## FLII, FLII actin remodeling protein, Bos taurus

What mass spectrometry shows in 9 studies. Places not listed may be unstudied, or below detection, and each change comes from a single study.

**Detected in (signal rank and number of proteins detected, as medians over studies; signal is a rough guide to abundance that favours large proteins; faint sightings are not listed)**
- peripheral blood lymphocytes — rank 160 of 1900 (1 study)
- rumen epithelium — rank 550 of 3000 (1 study)
- MDBK cells — rank 880 of 3100 (1 study)
- MDBK cells (Bos taurus with Caprine alphaherpesvirus 1) — rank 900 of 3100 (1 study)
- kidney — rank 1300 of 5200 (1 study)
- submandibular gland — rank 1100 of 3100 (1 study)
- arcuate nucleus — rank 1500 of 4300 (1 study)
- anterior pituitary — rank 1500 of 3800 (1 study)
- blastocyst — rank 1200 of 2300 (1 study)
- testis — rank 2900 of 4400 (1 study)